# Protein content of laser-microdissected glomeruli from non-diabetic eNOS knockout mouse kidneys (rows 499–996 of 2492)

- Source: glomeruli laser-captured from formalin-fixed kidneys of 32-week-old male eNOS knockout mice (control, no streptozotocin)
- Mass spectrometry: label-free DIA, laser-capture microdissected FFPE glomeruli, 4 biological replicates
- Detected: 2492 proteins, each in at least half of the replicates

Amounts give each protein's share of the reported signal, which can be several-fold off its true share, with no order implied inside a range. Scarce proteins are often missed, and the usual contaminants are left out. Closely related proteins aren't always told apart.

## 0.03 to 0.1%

- Aco1
- Atox1
- Atp5pd
- Cct8
- Cyc1
- Dag1
- Dnm2
- Gatd3
- Hnrnpa1
- Rpl13a
- Vps35

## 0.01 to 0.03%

- Aadat
- Aass
- Acaa1b
- Acadl
- Acads
- Acadvl
- Acat2
- Acot13
- Acp1
- Acsm1
- Acsm3
- Acss1
- Actr1a
- Adam10
- Add1
- Adh5
- Adk
- Aifm1
- Ak1
- Ak2
- Ak3
- Akr7a2
- Alad
- Aldh1l1
- Aldh8a1
- Alpl
- Amacr
- Anp32e
- Anpep
- Anxa11
- Ap1b1
- Ap2a1
- Ap2a2
- Ap2b1
- Ap2s1
- Apeh
- Apoc1
- Apoh
- Aqp1
- Arf4
- Arpc1b
- Atic
- Atp2a2
- Atp2b1
- Atp5me
- Atp5mg
- Atp5pf
- Atp6v0d1
- Atp6v1b1
- Atp6v1e1
- Atp6v1f
- Auh
- Banf1
- Bcat2
- Bdh2
- Blvra
- Blvrb
- Bpgm
- Bphl
- Bpnt1
- Bsg
- Ca3
- Cand1
- Canx
- Capg
- Capns1
- Cavin2
- Cbr3
- Cct2
- Cct3
- Cct5
- Cct6a
- Cct7
- Cd34
- Cda
- Cdc42
- Ces1f
- Ces2c
- Chchd3
- Chdh
- Ckb
- Ckmt1
- Clic3
- Clta
- Cltb
- Cmbl
- Cmpk1
- Cnn3
- Col12a1
- Col14a1
- Col15a1
- Col6a2
- Copa
- Copb2
- Coro1c
- Coro2b
- Cox7c
- Cpne3
- Cpq
- Cpt2
- Crip2
- Crk
- Csad
- Csrp2
- Cstb
- Ctnna1
- Ctnnd1
- Ctsz
- Cttn
- Cyb5a
- Cyb5b
- Cyfip1
- Cyp2j5
- Dab2
- Dars1
- Dbi
- Dbnl
- Dbt
- Dctn4
- Ddah2
- Ddn
- Ddx1
- Ddx3x
- Ddx5
- Dhrs4
- Dhx9
- Dnaja1
- Dnpep
- Dpp3
- Dusp3
- Echdc2
- Echs1
- Eci1
- Eef1b
- Efhd2
- Ehd2
- Eif2s1
- Eif3a
- Eif3f
- Eif4b
- Eif4g2
- Eif4h
- Eif5a
- Elavl1
- Emilin1
- Eng
- Epb41l2
- Ephx1
- Eprs1
- Erh
- Erp44
- Ethe1
- Fabp3
- Fbn1
- Fhl1
- Fkbp1a
- Flnb
- Flot1
- Fnbp1l
- Fth1
- Fubp1
- Fus
- Galk1
- Galm
- Ganab
- Gatm
- Gcdh
- Gdi1
- Ggct
- Git2
- Gk
- Glod4
- Glyat
- Gmfb
- Gna11
- Gnai3
- Gnaq
- Gnas
- Gnb1
- Gng12
- Gps1
- Gpx4
- Gsdma
- Gsr
- Gss
- Gsta2
- Gstt1
- Gstt2
- Gstz1
- H1-1
- H2-Q8
- H2ac21
- H2bc21
- Haao
- Hagh
- Hal
- Hdgfl3
- Hdlbp
- Hint2
- Hip1r
- Hk1
- Hmgb2
- Hnrnpa0
- Hnrnpab
- Hnrnpl
- Hnrnpul2
- Hoga1
- Hrg
- Hspa12b
- Hspa1b/Hspa1a
- Hspa4
- Hyou1
- Iah1
- Icam1
- Icam2
- Ide
- Idh3g
- Immt
- Impa1
- Inmt
- Isg15
- Isyna1
- Itga8
- Itgb5
- Itih1
- Itih2
- Kank4
- Kctd12
- Khk
- Khsrp
- Kirrel1
- Kng1
- Kpnb1
- Kras
- Krt18
- Krt19
- Krt20
- Lamp2
- Lap3
- Lcp1
- Lgals1
- Lima1
- Lin7c
- Lman1
- Lmcd1
- Lmnb1
- Lmnb2
- Lonp1
- Lta4h
- Lum
- Lypla1
- Macf1
- Magi2
- Mapk3
- Mapre1
- Mapt
- Mccc1
- Me1
- Mecp2
- Mettl26
- Mfge8
- Miox
- Mme
- Mon2
- Mpp1
- Msra
- Mtap
- Mtatp8
- Mtch2
- Mup20
- Myadm
- Myh14
- Myl9
- Myo1e
- Myo6
- Myof
- Nampt
- Naxe
- Nccrp1
- Ndrg1
- Ndufa12
- Ndufa13
- Ndufa2
- Ndufa6
- Ndufa9
- Ndufb10
- Ndufs2
- Ndufs8
- Ndufv1
- Ndufv2
- Ndufv3
- Niban2
- Nipsnap1
- Nit2
- Nme1
- Npl
- Npr1
- Nsfl1c
- Nucb1
- Nutf2
- Ostf1
- P01631 – Ig kappa chain V-II region 26-10
- Pa2g4
- Pacsin2
- Pafah1b2
- Palld
- Pard3b
- Pbld1
- Pbld2
- Pcca
- Pccb
- Pck1
- Pdcd10
- Pdcd6ip
- Pdhb
- Pdlim7
- Pdzk1ip1
- Pepd
- Pgd
- Pgls
- Pgm1
- Pgm2
- Pgrmc1
- Phb1
- Picalm
- Pipox
- Plg
- Plpbp
- Plpp3
- Plscr2
- Pnp
- Pof1b
- Por
- Ppa2
- Ppl
- Ppp1ca
- Ppp1r12a
- Ppp1r7
- Ppp2cb/Ppp2ca
- Ppp2r1a
- Prdx4
- Prkaca
- Prkar2a
- Psap
- Psma2
- Psma5
- Psma6
- Psmb2
- Psmb4
- Psmb6
- Psmb7
- Psmc1
- Psme1
- Ptbp3
- Pter
- Ptges3
- Ptpro
- Pura
- Pxn
- Pygb
- Rab10
- Rab14
- Rab1a
- Rab1b
- Rab35
- Rab5c
- Raly
- Ranbp1
- Rap1b
- Rbm14
- Rbm39
- Relch
- Ren1
- Rhpn1
- Ripor1
- Rnh1
- Rpl18a
- Rpl21
- Rpl27
- Rpl29
- Rpl32
- Rpl36
- Rpl38
- Rpl5
- Rpl9
- Rpn1
- Rps10
- Rps11
- Rps12
- Rps20
- Rps21
- Rps24
- Rps27l
- Rps28
- Rps3a
- Rps5
- Rras
- Rtcb
- Rtn4
- Ruvbl1
- S100a10
- S100a14
- S100a4
- Samhd1
- Samm50
- Sardh
- Sarnp
- Serpinh1
- Set
- Sfpq
- Sfxn1
- Sfxn3
- Sh3bgrl
- Sh3bgrl3
- Slc12a1
- Slc22a8
- Slc25a11
- Slc25a13
- Slc3a2
- Slc44a2
- Slc4a4
- Snd1
- Snrpb/Snrpn
- Snrpd2
- Snrpg
- Snta1
- Sntb2
- Snx2
- Snx3
- Snx9
- Sod2
- Sorbs1
- Sri
- Srsf1
- Srsf5
- Srsf7
- Ssr1
- St13
- Stip1
- Sucla2
- Suclg1
- Sult1d1
- Sumo2
- Susd2
- Syncrip
- Taldo1
- Tardbp
- Tcn2
- Tgfb1i1
- Thbs1
- Thnsl2
- Tmed4
- Tmed9
- Tmem109
- Tmpo
- Tmsb10
- Tollip
- Tpm2
- Trim28
- Txndc17
- Uap1l1
- Uba2
- Ube2d2
- Ufm1
- Ugp2
- Ugt1a7
- Umod
- Uqcr10
- Uqcrfs1
- Usp5
- Vapb
- Vars1
- Vat1
- Vdac3
- Vil1
- Vps13c
- Vps26a
- Vta1
- Vtn
- Vwa5a
- Wars1
- Wasf2
- Xylb
- Ykt6
- Ywhah
- Ywhaq
- Zyx